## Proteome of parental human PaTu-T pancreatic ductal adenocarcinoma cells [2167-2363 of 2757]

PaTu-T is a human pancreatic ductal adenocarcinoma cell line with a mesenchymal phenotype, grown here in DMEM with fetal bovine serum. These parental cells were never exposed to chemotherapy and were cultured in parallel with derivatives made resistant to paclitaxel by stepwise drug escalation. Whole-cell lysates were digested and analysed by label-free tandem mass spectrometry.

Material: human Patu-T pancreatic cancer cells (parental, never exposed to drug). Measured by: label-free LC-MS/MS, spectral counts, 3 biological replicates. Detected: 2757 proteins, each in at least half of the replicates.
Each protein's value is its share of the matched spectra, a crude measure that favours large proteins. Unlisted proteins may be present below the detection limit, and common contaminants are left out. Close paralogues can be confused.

Fragile X messenger ribonucleoprotein 1 (FMR1): 73 ppm; THUMP domain-containing protein 1 (THUMPD1): 72 ppm; PDZ domain-containing protein GIPC1 (GIPC1): 72 ppm; Pre-mRNA-splicing regulator WTAP (WTAP): 72 ppm; Periodic tryptophan protein 1 homolog (PWP1): 72 ppm; MICOS complex subunit MIC13 (MICOS13): 72 ppm; Tumor susceptibility gene 101 protein (TSG101): 72 ppm; Vacuolar protein sorting-associated protein 37A (VPS37A): 72 ppm; Cytochrome c oxidase subunit 5A, mitochondrial (COX5A): 72 ppm; Chromodomain-helicase-DNA-binding protein 1-like (CHD1L): 72 ppm; Chloride channel CLIC-like protein 1 (CLCC1): 72 ppm; Deoxyribonuclease TATDN1 (TATDN1): 72 ppm; DnaJ homolog subfamily C member 3 (DNAJC3): 72 ppm; Protein LTV1 homolog (LTV1): 72 ppm; NADH dehydrogenase [ubiquinone] 1 beta subcomplex subunit 10 (NDUFB10): 72 ppm; Transcriptional repressor p66-alpha (GATAD2A): 71 ppm; UPF0696 protein C11orf68 (C11orf68): 71 ppm; Kynurenine--oxoglutarate transaminase 3 (KYAT3): 71 ppm.
U3 small nucleolar RNA-associated protein 6 homolog (UTP6): 71 ppm; Integrin-linked kinase-associated serine/threonine phosphatase 2C (ILKAP): 71 ppm; Transport and Golgi organization protein 6 homolog (TANGO6): 71 ppm; Gamma-taxilin (TXLNG): 71 ppm; Retinoic acid-induced protein 3 (GPRC5A): 71 ppm; Synaptosomal-associated protein 23 (SNAP23): 71 ppm; Palladin (PALLD): 71 ppm; Cleavage and polyadenylation specificity factor subunit 3 (CPSF3): 71 ppm; Small COPII coat GTPase SAR1B (SAR1B): 71 ppm; Ankyrin repeat domain-containing protein 17 (ANKRD17): 71 ppm; RNA 3'-terminal phosphate cyclase-like protein (RCL1): 71 ppm; Regulation of nuclear pre-mRNA domain-containing protein 1A (RPRD1A): 71 ppm; RNA-binding protein 42 (RBM42): 71 ppm; Splicing factor 45 (RBM17): 71 ppm; BOS complex subunit NOMO1 (NOMO1): 71 ppm; Catenin beta-1 (CTNNB1): 71 ppm; Cytochrome b-c1 complex subunit 7 (UQCRB): 71 ppm; NADH dehydrogenase [ubiquinone] iron-sulfur protein 6, mitochondrial (NDUFS6): 71 ppm.
SLIT-ROBO Rho GTPase-activating protein 2 (SRGAP2): 71 ppm; Transmembrane emp24 domain-containing protein 7 (TMED7): 71 ppm; La-related protein 7 (LARP7): 71 ppm; Fibronectin type III domain-containing protein 3B (FNDC3B): 71 ppm; Dynactin subunit 3 (DCTN3): 71 ppm; Glutamine amidotransferase-like class 1 domain-containing protein 1 (GATD1): 71 ppm; Dimethyladenosine transferase 1, mitochondrial (TFB1M): 71 ppm; C-terminal-binding protein 2 (CTBP2): 71 ppm; Amyloid beta precursor like protein 2 (APLP2): 70 ppm; Putative protein-lysine deacylase ABHD14B (ABHD14B): 70 ppm; Sorting nexin-8 (SNX8): 70 ppm; Dynamin-binding protein (DNMBP): 70 ppm; Golgin subfamily B member 1 (GOLGB1): 70 ppm; Gamma-enolase (ENO2): 70 ppm; Vesicular integral-membrane protein VIP36 (LMAN2): 70 ppm; 3-oxoacyl-[acyl-carrier-protein] synthase, mitochondrial (OXSM): 70 ppm; RANBP2-like and GRIP domain-containing protein 5/6 (RGPD5): 70 ppm; Transmembrane 9 superfamily member 4 (TM9SF4): 70 ppm.
A-kinase anchor protein 8 (AKAP8): 70 ppm; Arfaptin-2 (ARFIP2): 69 ppm, seen in 2 of 3; Ubiquitin thioesterase otulin (OTULIN): 69 ppm, seen in 2 of 3; Peptidyl-prolyl cis-trans isomerase NIMA-interacting 4 (PIN4): 69 ppm, seen in 2 of 3; Superkiller complex protein 2 (SKIC2): 69 ppm, seen in 2 of 3; Origin recognition complex subunit 2 (ORC2): 69 ppm, seen in 2 of 3; Mevalonate kinase (MVK): 69 ppm, seen in 2 of 3; Alanine--tRNA ligase, mitochondrial (AARS2): 69 ppm, seen in 2 of 3; Gasdermin-D (GSDMD): 69 ppm, seen in 2 of 3; Rho guanine nucleotide exchange factor 1 (ARHGEF1): 69 ppm, seen in 2 of 3; Drebrin-like protein (DBNL): 68 ppm, seen in 2 of 3; Midasin (MDN1): 68 ppm, seen in 2 of 3; Endophilin-A2 (SH3GL1): 68 ppm, seen in 2 of 3; Pyridoxine-5'-phosphate oxidase (PNPO): 68 ppm, seen in 2 of 3; Transcription initiation factor IIB (GTF2B): 68 ppm, seen in 2 of 3; ATP-dependent Clp protease proteolytic subunit, mitochondrial (CLPP): 67 ppm, seen in 2 of 3; Costars family protein ABRACL (ABRACL): 67 ppm, seen in 2 of 3; Ubiquitin carboxyl-terminal hydrolase 24 (USP24): 65 ppm.
Chromodomain-helicase-DNA-binding protein 8 (CHD8): 65 ppm; Transcription and mRNA export factor ENY2 (ENY2): 65 ppm; LEM domain-containing protein 2 (LEMD2): 65 ppm; Bromodomain-containing protein 4 (BRD4): 65 ppm; Cytochrome c oxidase subunit 7A2-like, mitochondrial (COX7A2L): 65 ppm; E3 ubiquitin-protein ligase ARIH1 (ARIH1): 65 ppm; Small ribosomal subunit protein mS34 (MRPS34): 65 ppm; Iron-sulfur clusters transporter ABCB7, mitochondrial (ABCB7): 65 ppm; TOX high mobility group box family member 4 (TOX4): 65 ppm; ATP-dependent zinc metalloprotease YME1L1 (YME1L1): 65 ppm; Ribosomal RNA-processing protein 8 (RRP8): 65 ppm; Stromal cell-derived factor 2-like protein 1 (SDF2L1): 64 ppm, seen in 2 of 3; Cyclin-dependent kinase 12 (CDK12): 64 ppm, seen in 2 of 3; Sorting nexin-12 (SNX12): 63 ppm, seen in 2 of 3; Serine/arginine-rich splicing factor 10 (SRSF10): 63 ppm; BRI3-binding protein (BRI3BP): 63 ppm; WD repeat-containing protein 18 (WDR18): 63 ppm; Voltage-gated monoatomic cation channel TMEM109 (TMEM109): 63 ppm.
RNA-binding protein 12 (RBM12): 63 ppm; V-type proton ATPase subunit G 1 (ATP6V1G1): 63 ppm; ATP-dependent RNA helicase DDX19B (DDX19B): 63 ppm; Actin-related protein 2/3 complex subunit 5-like protein (ARPC5L): 63 ppm; Serine/threonine-protein kinase 3 (STK3): 63 ppm; Phosphatidate phosphatase LPIN1 (LPIN1): 63 ppm; GTP-binding protein 10 (GTPBP10): 63 ppm; Sororin (CDCA5): 62 ppm; TBC1 domain family member 4 (TBC1D4): 62 ppm; Fructose-2,6-bisphosphatase TIGAR (TIGAR): 62 ppm; Kunitz-type protease inhibitor 2 (SPINT2): 62 ppm; Crooked neck-like protein 1 (CRNKL1): 62 ppm; Active breakpoint cluster region-related protein (ABR): 62 ppm; Protein disulfide-isomerase A5 (PDIA5): 62 ppm; Major facilitator superfamily domain-containing protein 10 (MFSD10): 62 ppm; ADP-ribosylhydrolase ARH3 (ADPRS): 62 ppm; E3 ubiquitin-protein ligase ZNF598 (ZNF598): 62 ppm; Sorting nexin-5 (SNX5): 62 ppm.
Transcription factor Jun (JUN): 62 ppm; THO complex subunit 6 (THOC6): 62 ppm; Cytokine receptor-like factor 3 (CRLF3): 62 ppm; Peptidyl-prolyl cis-trans isomerase FKBP2 (FKBP2): 62 ppm; 3-keto-steroid reductase/17-beta-hydroxysteroid dehydrogenase 7 (HSD17B7): 62 ppm; Sorting nexin-17 (SNX17): 61 ppm, seen in 2 of 3; Transmembrane protein 214 (TMEM214): 61 ppm, seen in 2 of 3; Isocitrate dehydrogenase [NAD] subunit gamma, mitochondrial (IDH3G): 61 ppm, seen in 2 of 3; Occludin (OCLN): 61 ppm; Alpha-adducin (ADD1): 61 ppm; LanC-like protein 2 (LANCL2): 61 ppm; YTH domain-containing family protein 1 (YTHDF1): 61 ppm; Survival of motor neuron-related-splicing factor 30 (SMNDC1): 61 ppm; Target of EGR1 protein 1 (TOE1): 61 ppm; Proteasome inhibitor PI31 subunit (PSMF1): 61 ppm; Programmed cell death protein 2-like (PDCD2L): 61 ppm; Regulator of nonsense transcripts 3B (UPF3B): 61 ppm; Transportin-2 (TNPO2): 61 ppm.
DBIRD complex subunit ZNF326 (ZNF326): 61 ppm; Serine/threonine-protein kinase MRCK beta (CDC42BPB): 61 ppm; Acyl-protein thioesterase 2 (LYPLA2): 60 ppm; Protein MEMO1 (MEMO1): 60 ppm; Translation machinery-associated protein 16 (TMA16): 60 ppm; Golgi phosphoprotein 3 (GOLPH3): 60 ppm; Cathepsin Z (CTSZ): 60 ppm; NADH dehydrogenase [ubiquinone] 1 alpha subcomplex subunit 12 (NDUFA12): 60 ppm; Y+L amino acid transporter 2 (SLC7A6): 60 ppm; Exosome complex component CSL4 (EXOSC1): 60 ppm; Large ribosomal subunit protein uL11m (MRPL11): 60 ppm; Vesicle-fusing ATPase (NSF): 60 ppm; tRNA (guanine-N(7)-)-methyltransferase (METTL1): 60 ppm; Methionine synthase reductase (MTRR): 60 ppm; Estradiol 17-beta-dehydrogenase 11 (HSD17B11): 60 ppm; Nucleoporin p58/p45 (NUP58): 60 ppm; Probable ATP-dependent RNA helicase DDX23 (DDX23): 60 ppm; Remodeling and spacing factor 1 (RSF1): 60 ppm.
Sorcin (SRI): 60 ppm; Neuroguidin (NGDN): 60 ppm; Protein polybromo-1 (PBRM1): 60 ppm; Soluble lamin-associated protein of 75 kDa (FAM169A): 60 ppm; Large ribosomal subunit protein eL27 (RPL27): 60 ppm; Ras-related protein Rab-8A (RAB8A): 60 ppm; Protein FAM3C (FAM3C): 60 ppm; Protein ARK2N (ARK2N): 60 ppm; 5'-3' exoribonuclease 1 (XRN1): 60 ppm; Rab GTPase-binding effector protein 1 (RABEP1): 60 ppm; Serine palmitoyltransferase 2 (SPTLC2): 60 ppm; Large ribosomal subunit protein eL28 (RPL28): 60 ppm; Coiled-coil domain-containing protein 85C (CCDC85C): 60 ppm; Cyclin-H (CCNH): 60 ppm; Proteolipid protein 2 (PLP2): 60 ppm; Angio-associated migratory cell protein (AAMP): 60 ppm; ADP-ribosylation factor 5 (ARF5): 60 ppm; Metal cation symporter ZIP14 (SLC39A14): 60 ppm.
Checkpoint protein HUS1 (HUS1): 60 ppm; Elongin-B (ELOB): 60 ppm; Sodium/potassium-transporting ATPase subunit beta-1 (ATP1B1): 60 ppm; Ribonucleoside-diphosphate reductase subunit M2 B (RRM2B): 60 ppm; OCIA domain-containing protein 2 (OCIAD2): 59 ppm; Autophagy-related protein 13 (ATG13): 59 ppm; Serine/threonine-protein phosphatase PP1-alpha catalytic subunit (PPP1CA): 59 ppm; Large ribosomal subunit protein bL21m (MRPL21): 59 ppm; Hydroxyacyl-coenzyme A dehydrogenase, mitochondrial (HADH): 59 ppm; Dihydroorotate dehydrogenase (quinone), mitochondrial (DHODH): 59 ppm; Protein transport protein Sec61 subunit alpha isoform 1 (SEC61A1): 59 ppm; NF-kappa-B-repressing factor (NKRF): 59 ppm; Phosphomannomutase 2 (PMM2): 59 ppm; Exosome complex component MTR3 (EXOSC6): 59 ppm; Clathrin light chain B (CLTB): 59 ppm; PCI domain-containing protein 2 (PCID2): 59 ppm; Large ribosomal subunit protein uL13m (MRPL13): 59 ppm; Pirin (PIR): 59 ppm.
Protein FAM162A (FAM162A): 59 ppm; Metastasis-associated protein MTA1 (MTA1): 59 ppm; Axin interactor, dorsalization-associated protein (AIDA): 59 ppm; Helicase-like transcription factor (HLTF): 59 ppm; Retinol dehydrogenase 14 (RDH14): 59 ppm; Copper transport protein ATOX1 (ATOX1): 59 ppm; Superkiller complex protein 3 (SKIC3): 59 ppm; Polycomb protein SUZ12 (SUZ12): 59 ppm; Casein kinase I isoform alpha (CSNK1A1): 59 ppm; Sorting nexin-1 (SNX1): 59 ppm; Dynein light chain roadblock-type 1 (DYNLRB1): 59 ppm; Coiled-coil domain-containing protein 86 (CCDC86): 59 ppm; Carnitine O-palmitoyltransferase 2, mitochondrial (CPT2): 58 ppm, seen in 2 of 3; Activity-dependent neuroprotector homeobox protein (ADNP): 58 ppm, seen in 2 of 3; Protein transport protein Sec24B (SEC24B): 58 ppm, seen in 2 of 3; Kanadaptin (SLC4A1AP): 58 ppm, seen in 2 of 3; cAMP-dependent protein kinase catalytic subunit alpha (PRKACA): 58 ppm, seen in 2 of 3.